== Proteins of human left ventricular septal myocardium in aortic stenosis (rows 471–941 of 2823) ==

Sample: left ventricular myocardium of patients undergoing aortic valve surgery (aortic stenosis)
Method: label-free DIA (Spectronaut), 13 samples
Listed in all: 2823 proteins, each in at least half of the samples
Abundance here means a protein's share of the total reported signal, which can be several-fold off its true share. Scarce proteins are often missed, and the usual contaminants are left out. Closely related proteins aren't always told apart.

ATP1B3 [P54709]: 120 ppm; C8G [P07360]: 120 ppm; SRSF1 [Q07955]: 120 ppm; MSN [P26038]: 120 ppm; RPLP0 [P05388]: 120 ppm; THBS4 [P35443]: 120 ppm; HYOU1 [Q9Y4L1]: 120 ppm; TPM4 [P67936]: 120 ppm; DGLUCY [Q7Z3D6]: 120 ppm; LASP1 [Q14847]: 120 ppm; TRAP1 [Q12931]: 120 ppm; GPC1 [P35052]: 120 ppm; CAPNS1 [P04632]: 110 ppm; PPP1CB [P62140]: 110 ppm.
CILP [O75339]: 110 ppm; SIAE [Q9HAT2]: 110 ppm; PAFAH1B1 [P43034]: 110 ppm; RAB11B [Q15907]: 110 ppm; CANX [P27824]: 110 ppm; IVD [P26440]: 110 ppm; LONP1 [P36776]: 110 ppm; TSPO [P30536]: 110 ppm; A1BG [P04217]: 110 ppm; NIPSNAP3A [Q9UFN0]: 110 ppm; GNAI2 [P04899]: 110 ppm; SNTA1 [Q13424]: 110 ppm; KHDRBS1 [Q07666]: 110 ppm; HSD17B10 [Q99714]: 110 ppm.
COA3 [Q9Y2R0]: 100 ppm; NDUFB1 [O75438]: 100 ppm; COX5B [P10606]: 100 ppm; FERMT2 [Q96AC1]: 100 ppm; COQ7 [Q99807]: 100 ppm; EIF2S1 [P05198]: 100 ppm; TALDO1 [P37837]: 100 ppm; CAT [P04040]: 100 ppm; SCO1 [O75880]: 100 ppm; GPT [P24298]: 100 ppm; GHITM [Q9H3K2]: 100 ppm; ALDH5A1 [P51649]: 100 ppm; TMEM126A [Q9H061]: 100 ppm; MYH9 [P35579]: 99 ppm.
NIPSNAP1 [Q9BPW8]: 99 ppm; SPR [P35270]: 98 ppm; ACOT13 [Q9NPJ3]: 98 ppm; ME2 [P23368]: 98 ppm; AGRN [O00468]: 98 ppm; AK2 [P54819]: 98 ppm; P0DOX2 (Immunoglobulin alpha-2 heavy chain): 98 ppm; PDCD5 [O14737]: 98 ppm; HDHD5 [Q9BXW7]: 98 ppm; SGCD [Q92629]: 98 ppm; PARVB [Q9HBI1]: 98 ppm; TPSB2/TPSAB1 [P20231]: 98 ppm; STOML2 [Q9UJZ1]: 97 ppm; LDHD [Q86WU2]: 97 ppm.
LRPPRC [P42704]: 97 ppm; TFAM [Q00059]: 97 ppm; CAVIN2 [O95810]: 97 ppm; LAMP1 [P11279]: 96 ppm; PSMD6 [Q15008]: 96 ppm; PARVA [Q9NVD7]: 96 ppm; HPX [P02790]: 95 ppm; CSE1L [P55060]: 95 ppm; MRPL3 [P09001]: 95 ppm; OPA1 [O60313]: 95 ppm; ARHGDIA [P52565]: 94 ppm; HIGD1A [Q9Y241]: 93 ppm; AOC3 [Q16853]: 93 ppm; S100A9 [P06702]: 93 ppm.
CPT2 [P23786]: 93 ppm; GPD1L [Q8N335]: 93 ppm; LANCL1 [O43813]: 93 ppm; KCTD12 [Q96CX2]: 93 ppm; APOE [P02649]: 92 ppm; ISOC2 [Q96AB3]: 92 ppm; PRDX5 [P30044]: 92 ppm; HNRNPH3 [P31942]: 92 ppm; VAT1 [Q99536]: 91 ppm; OBSCN [Q5VST9]: 91 ppm; NDUFV3 [P56181]: 91 ppm; ACTR1A [P61163]: 91 ppm; ARL6IP5 [O75915]: 91 ppm; TNS1 [Q9HBL0]: 90 ppm.
APOOL [Q6UXV4]: 90 ppm; MFAP2 [P55001]: 90 ppm; PCBP2 [Q15366]: 90 ppm; CYB5R1 [Q9UHQ9]: 89 ppm; HLA-B [P01889]: 89 ppm; DDX39B [Q13838]: 89 ppm; TPD52L2 [O43399]: 88 ppm; ESD [P10768]: 88 ppm; WARS1 [P23381]: 87 ppm; IDH3G [P51553]: 87 ppm; EZR [P15311]: 87 ppm; TIMM44 [O43615]: 87 ppm; TRA2B [P62995]: 87 ppm; TRIM72 [Q6ZMU5]: 87 ppm.
CYB5B [O43169]: 87 ppm; ACADSB [P45954]: 87 ppm; PCCB [P05166]: 87 ppm; C8orf82 [Q6P1X6]: 86 ppm; EFEMP1 [Q12805]: 86 ppm; TMOD1 [P28289]: 85 ppm; SUOX [P51687]: 85 ppm; IGHV1-2 [P23083]: 85 ppm; AKR7A2 [O43488]: 85 ppm; GSTK1 [Q9Y2Q3]: 85 ppm; SPRYD4 [Q8WW59]: 84 ppm; HBD [P02042]: 84 ppm; S100A1 [P23297]: 84 ppm; RPS28 [P62857]: 84 ppm.
NUDT19 [A8MXV4]: 83 ppm; QDPR [P09417]: 83 ppm; RPS5 [P46782]: 83 ppm; PSMA3 [P25788]: 83 ppm; MTCH2 [Q9Y6C9]: 83 ppm; AEBP1 [Q8IUX7]: 83 ppm; SNTB2 [Q13425]: 82 ppm; TMEM11 [P17152]: 82 ppm; FBLN1 [P23142]: 82 ppm; MYL7 [Q01449]: 81 ppm; PSME2 [Q9UL46]: 81 ppm; ADSL [P30566]: 81 ppm; TUBB [P07437]: 81 ppm; GDI1 [P31150]: 81 ppm.
PALLD [Q8WX93]: 81 ppm; CSTB [P04080]: 81 ppm; DAG1 [Q14118]: 80 ppm; HLA-A [P04439]: 80 ppm; FGA [P02671]: 80 ppm; NPEPPS [P55786]: 80 ppm; DDB1 [Q16531]: 79 ppm; TLN2 [Q9Y4G6]: 79 ppm; RAB5B [P61020]: 79 ppm; ALDH9A1 [P49189]: 79 ppm; REEP5 [Q00765]: 78 ppm; PDK1 [Q15118]: 78 ppm; MYO1C [O00159]: 78 ppm; GLG1 [Q92896]: 78 ppm.
PTGDS [P41222]: 78 ppm; DMD [P11532]: 78 ppm; RHOA [P61586]: 77 ppm; HNRNPU [Q00839]: 77 ppm; ACAD9 [Q9H845]: 77 ppm; SELENBP1 [Q13228]: 77 ppm; CD9 [P21926]: 77 ppm; CAPZA2 [P47755]: 77 ppm; WDR1 [O75083]: 77 ppm; IGKV3-11 [P04433]: 77 ppm; ARL2 [P36404]: 76 ppm; PLS3 [P13797]: 76 ppm; DTNA [Q9Y4J8]: 76 ppm; RPL7 [P18124]: 76 ppm.
CTNNA1 [P35221]: 76 ppm; EML2 [O95834]: 76 ppm; HAGH [Q16775]: 76 ppm; RSU1 [Q15404]: 76 ppm; LYPLAL1 [Q5VWZ2]: 76 ppm; LACTB [P83111]: 76 ppm; OGN [P20774]: 76 ppm; TOMM22 [Q9NS69]: 75 ppm; ATAD3A [Q9NVI7]: 75 ppm; MMP24OS [A0A0U1RRL7]: 75 ppm; MAP4 [P27816]: 75 ppm; ATP5F1E/ATP5F1EP2 [P56381]: 75 ppm; C4BPA [P04003]: 75 ppm; MFAP5 [Q13361]: 75 ppm.
DMAC1 [Q96GE9]: 75 ppm; PCBD1 [P61457]: 75 ppm; PURA [Q00577]: 75 ppm; SUCLG2 [Q96I99]: 74 ppm; PSMD7 [P51665]: 74 ppm; MTX2 [O75431]: 74 ppm; GRHPR [Q9UBQ7]: 74 ppm; KPNB1 [Q14974]: 74 ppm; RBM3 [P98179]: 74 ppm; APOBEC2 [Q9Y235]: 73 ppm; SSPN [Q14714]: 73 ppm; CCT3 [P49368]: 73 ppm; TUBB2A [Q13885]: 73 ppm; ANXA3 [P12429]: 73 ppm.
COL4A1 [P02462]: 73 ppm; TAGLN [Q01995]: 73 ppm; GRPEL1 [Q9HAV7]: 73 ppm; HRG [P04196]: 73 ppm; YWHAG [P61981]: 73 ppm; NIBAN1 [Q9BZQ8]: 72 ppm; PSMB2 [P49721]: 72 ppm; HNRNPA1 [P09651]: 72 ppm; COL14A1 [Q05707]: 72 ppm; RPS9 [P46781]: 72 ppm; CPA3 [P15088]: 72 ppm; DYNC1H1 [Q14204]: 72 ppm; USP14 [P54578]: 72 ppm; DDOST [P39656]: 72 ppm.
PDHX [O00330]: 71 ppm; CHCHD10 [Q8WYQ3]: 71 ppm; FBLN2 [P98095]: 71 ppm; APOA4 [P06727]: 71 ppm; ITGA1 [P56199]: 71 ppm; TKT [P29401]: 71 ppm; HSD17B4 [P51659]: 70 ppm; H2AC20/H2AC18 [Q16777]: 70 ppm; HSDL2 [Q6YN16]: 70 ppm; TXNRD2 [Q9NNW7]: 70 ppm; SPTB [P11277]: 70 ppm; RUVBL2 [Q9Y230]: 70 ppm; PDCD6 [O75340]: 70 ppm; AMBP [P02760]: 69 ppm.
PSMC3 [P17980]: 69 ppm; NDRG1 [Q92597]: 69 ppm; PSAP [P07602]: 69 ppm; NAPA [P54920]: 69 ppm; LMOD2 [Q6P5Q4]: 69 ppm; H1-4 [P10412]: 69 ppm; NEXN [Q0ZGT2]: 68 ppm; PCCA [P05165]: 68 ppm; SERPINH1 [P50454]: 68 ppm; SCCPDH [Q8NBX0]: 67 ppm; FTH1 [P02794]: 67 ppm; RPL28 [P46779]: 67 ppm; FKBP2 [P26885]: 66 ppm; GLO1 [Q04760]: 66 ppm.
RTN3 [O95197]: 66 ppm; PDIA6 [Q15084]: 66 ppm; PGD [P52209]: 66 ppm; RPS14 [P62263]: 66 ppm; FECH [P22830]: 65 ppm; RAP1B [P61224]: 65 ppm; PACSIN3 [Q9UKS6]: 65 ppm; S100A13 [Q99584]: 65 ppm; NOL3 [O60936]: 65 ppm; TCP1 [P17987]: 65 ppm; ATP5PD [O75947]: 65 ppm; SCRN2 [Q96FV2]: 65 ppm; FMOD [Q06828]: 65 ppm; CAPN2 [P17655]: 65 ppm.
PFN1 [P07737]: 64 ppm; DYNC1LI1 [Q9Y6G9]: 64 ppm; CD36 [P16671]: 64 ppm; BCKDK [O14874]: 64 ppm; TMLHE [Q9NVH6]: 64 ppm; MFGE8 [Q08431]: 64 ppm; CRK [P46108]: 64 ppm; FAHD1 [Q6P587]: 63 ppm; MFAP4 [P55083]: 63 ppm; MAPK1 [P28482]: 63 ppm; GNAS [P63092]: 63 ppm; MCCC1 [Q96RQ3]: 63 ppm; AHCY [P23526]: 63 ppm; ARPC2 [O15144]: 63 ppm.
C1QC [P02747]: 63 ppm; VARS1 [P26640]: 63 ppm; TMED2 [Q15363]: 63 ppm; ETHE1 [O95571]: 62 ppm; PPP1R13L [Q8WUF5]: 62 ppm; SRSF2 [Q01130]: 62 ppm; MEMO1 [Q9Y316]: 62 ppm; CFHR1 [Q03591]: 62 ppm; MRPS28 [Q9Y2Q9]: 61 ppm; SUMF2 [Q8NBJ7]: 61 ppm; SEMA3B [Q13214]: 61 ppm; SFPQ [P23246]: 61 ppm; GAA [P10253]: 61 ppm; PMVK [Q15126]: 61 ppm.
IDH1 [O75874]: 60 ppm; HSD17B8 [Q92506]: 60 ppm; PSMB9 [P28065]: 60 ppm; MATR3 [P43243]: 60 ppm; EHD1 [Q9H4M9]: 60 ppm; ENO2 [P09104]: 60 ppm; ASMTL [O95671]: 60 ppm; TIMM8A [O60220]: 60 ppm; SLC25A24 [Q6NUK1]: 60 ppm; AFG3L2 [Q9Y4W6]: 60 ppm; MT-CO3 [P00414]: 59 ppm; NDUFB7 [P17568]: 59 ppm; NAP1L4 [Q99733]: 59 ppm; RBP4 [P02753]: 59 ppm.
PLGRKT [Q9HBL7]: 59 ppm; PSMB1 [P20618]: 59 ppm; RPL18 [Q07020]: 59 ppm; RPL15 [P61313]: 59 ppm; DSG2 [Q14126]: 59 ppm; BCS1L [Q9Y276]: 59 ppm; FMC1 [Q96HJ9]: 59 ppm; DBT [P11182]: 59 ppm; PDPR [Q8NCN5]: 59 ppm; PSMA4 [P25789]: 59 ppm; ALAD [P13716]: 59 ppm; SNX3 [O60493]: 58 ppm; SEC11A [P67812]: 58 ppm; RMDN1 [Q96DB5]: 58 ppm.
SYNJ2BP [P57105]: 58 ppm; DARS1 [P14868]: 58 ppm; SEPTIN2 [Q15019]: 58 ppm; OLFML3 [Q9NRN5]: 57 ppm; APEH [P13798]: 57 ppm; LAMA4 [Q16363]: 57 ppm; OLFML1 [Q6UWY5]: 57 ppm; NDUFA5 [Q16718]: 57 ppm; SDHC [Q99643]: 57 ppm; IGFBP7 [Q16270]: 57 ppm; COX20 [Q5RI15]: 57 ppm; EFEMP2 [O95967]: 57 ppm; YWHAH [Q04917]: 56 ppm; PTGES3 [Q15185]: 56 ppm.
RPL4 [P36578]: 56 ppm; RPS17 [P08708]: 56 ppm; ATP1B1 [P05026]: 56 ppm; BAG2 [O95816]: 56 ppm; PSMC2 [P35998]: 56 ppm; HSPB3 [Q12988]: 56 ppm; COPB2 [P35606]: 56 ppm; ROMO1 [P60602]: 56 ppm; MRPS26 [Q9BYN8]: 56 ppm; RPS13 [P62277]: 56 ppm; GET3 [O43681]: 55 ppm; IGHM [P01871]: 55 ppm; ABHD10 [Q9NUJ1]: 55 ppm; PLAA [Q9Y263]: 55 ppm.
MYH11 [P35749]: 55 ppm; METAP2 [P50579]: 55 ppm; TRIM54 [Q9BYV2]: 55 ppm; PSMB3 [P49720]: 55 ppm; ADH1B [P00325]: 54 ppm; ATP1A2 [P50993]: 54 ppm; REXO2 [Q9Y3B8]: 54 ppm; RAB2A [P61019]: 54 ppm; DUSP3 [P51452]: 54 ppm; FDXR [P22570]: 54 ppm; ASS1 [P00966]: 54 ppm; ANKRD2 [Q9GZV1]: 54 ppm; MLF2 [Q15773]: 54 ppm; CD151 [P48509]: 53 ppm.
WBP2 [Q969T9]: 53 ppm; F13A1 [P00488]: 53 ppm; ECI2 [O75521]: 53 ppm; TIMM50 [Q3ZCQ8]: 53 ppm; HIBCH [Q6NVY1]: 53 ppm; ITIH1 [P19827]: 53 ppm; PDLIM1 [O00151]: 53 ppm; MXRA7 [P84157]: 52 ppm; TMED9 [Q9BVK6]: 52 ppm; NDUFAB1 [O14561]: 52 ppm; RPS2 [P15880]: 52 ppm; DNAJB4 [Q9UDY4]: 52 ppm; ARPC4 [P59998]: 52 ppm; RRAS [P10301]: 52 ppm.
BCKDHB [P21953]: 52 ppm; CA4 [P22748]: 51 ppm; GSTM3 [P21266]: 51 ppm; SPATA20 [Q8TB22]: 51 ppm; CCT4 [P50991]: 51 ppm; CD59 [P13987]: 51 ppm; MAPRE1 [Q15691]: 51 ppm; HDHD3 [Q9BSH5]: 51 ppm; CLIC4 [Q9Y696]: 51 ppm; PCYT2 [Q99447]: 51 ppm; C3 [P01024]: 51 ppm; NPPB [P16860]: 51 ppm; TSN [Q15631]: 51 ppm; DEFA1/DEFA3 [P59665]: 51 ppm.
EIF4H [Q15056]: 51 ppm; CA3 [P07451]: 51 ppm; HLA-DRB1 [P01911]: 50 ppm; PPP1R12C [Q9BZL4]: 50 ppm; C9 [P02748]: 50 ppm; MCAM [P43121]: 50 ppm; TIMP3 [P35625]: 50 ppm; MGP [P08493]: 50 ppm; HNRNPH1 [P31943]: 50 ppm; TMEM47 [Q9BQJ4]: 50 ppm; CHMP2A [O43633]: 50 ppm; COPS7A [Q9UBW8]: 50 ppm; PPP2R2A [P63151]: 50 ppm; PSMA5 [P28066]: 49 ppm.
SRRM2 [Q9UQ35]: 49 ppm; HNRNPC [P07910]: 49 ppm; PDP1 [Q9P0J1]: 49 ppm; NACA [E9PAV3]: 49 ppm; RPL18A [Q02543]: 49 ppm; ARL8A [Q96BM9]: 49 ppm; SFXN1 [Q9H9B4]: 49 ppm; VPS26A [O75436]: 49 ppm; MRPL15 [Q9P015]: 49 ppm; RTN4 [Q9NQC3]: 49 ppm; PDIA3 [P30101]: 49 ppm; UBE2V1 [Q13404]: 49 ppm; SBDS [Q9Y3A5]: 49 ppm; SIRT3 [Q9NTG7]: 49 ppm.
FDPS [P14324]: 49 ppm; NFS1 [Q9Y697]: 49 ppm; DCTPP1 [Q9H773]: 49 ppm; TMED7 [Q9Y3B3]: 48 ppm; PRKAR2B [P31323]: 48 ppm; ST13 [P50502]: 48 ppm; DNAJA3 [Q96EY1]: 48 ppm; APOH [P02749]: 48 ppm; VPS35 [Q96QK1]: 48 ppm; ARL8B [Q9NVJ2]: 48 ppm; MICOS13 [Q5XKP0]: 48 ppm; RARS1 [P54136]: 48 ppm; HIBADH [P31937]: 48 ppm; ACTR2 [P61160]: 48 ppm.
IGFBP2 [P18065]: 48 ppm; XRCC5 [P13010]: 47 ppm; MTX1 [Q13505]: 47 ppm; RTCB [Q9Y3I0]: 47 ppm; ACTR1B [P42025]: 47 ppm; IBA57 [Q5T440]: 47 ppm; GCSH [P23434]: 47 ppm; COX7A2L [O14548]: 47 ppm; MYZAP [P0CAP1]: 47 ppm; C4B [P0C0L5]: 47 ppm; SERPINA3 [P01011]: 47 ppm; COL1A1 [P02452]: 46 ppm; AIMP1 [Q12904]: 46 ppm; PPA2 [Q9H2U2]: 46 ppm.
DIABLO [Q9NR28]: 46 ppm; TF [P02787]: 46 ppm; FGB [P02675]: 46 ppm; DPP7 [Q9UHL4]: 46 ppm; CDS2 [O95674]: 45 ppm; LTBP4 [Q8N2S1]: 45 ppm; C1QB [P02746]: 45 ppm; ARF4 [P18085]: 45 ppm; ACY1 [Q03154]: 45 ppm; PDXK [O00764]: 45 ppm; SAR1B [Q9Y6B6]: 45 ppm; NANS [Q9NR45]: 45 ppm; RPN1 [P04843]: 45 ppm; SERPINB1 [P30740]: 45 ppm.
NDRG2 [Q9UN36]: 45 ppm; MRPS31 [Q92665]: 45 ppm; FN3K [Q9H479]: 45 ppm; MATN2 [O00339]: 45 ppm; NCEH1 [Q6PIU2]: 45 ppm; DNPEP [Q9ULA0]: 45 ppm; PPP1R12A [O14974]: 45 ppm; MACROD1 [Q9BQ69]: 45 ppm; HHATL [Q9HCP6]: 45 ppm; MMAB [Q96EY8]: 44 ppm; GPX1 [P07203]: 44 ppm; NFU1 [Q9UMS0]: 44 ppm; FITM2 [Q8N6M3]: 44 ppm; RPL13A [P40429]: 44 ppm.
ADHFE1 [Q8IWW8]: 44 ppm; BDH2 [Q9BUT1]: 44 ppm; CCT8 [P50990]: 44 ppm; NIT2 [Q9NQR4]: 44 ppm; NLRX1 [Q86UT6]: 44 ppm; PPM1F [P49593]: 44 ppm; UBE2M [P61081]: 43 ppm; CFB [P00751]: 43 ppm; ITIH2 [P19823]: 43 ppm; OTUB1 [Q96FW1]: 43 ppm; MPST [P25325]: 43 ppm; TIMM21 [Q9BVV7]: 43 ppm; SPON1 [Q9HCB6]: 43 ppm; RDH14 [Q9HBH5]: 43 ppm.
FDX1 [P10109]: 43 ppm; LMAN2 [Q12907]: 43 ppm; CLIC1 [O00299]: 43 ppm; NDUFB2 [O95178]: 43 ppm; SEPTIN7 [Q16181]: 43 ppm; DNM1L [O00429]: 43 ppm; DNAJA2 [O60884]: 42 ppm; IGKV2-29 [A2NJV5]: 42 ppm; SORBS3 [O60504]: 42 ppm.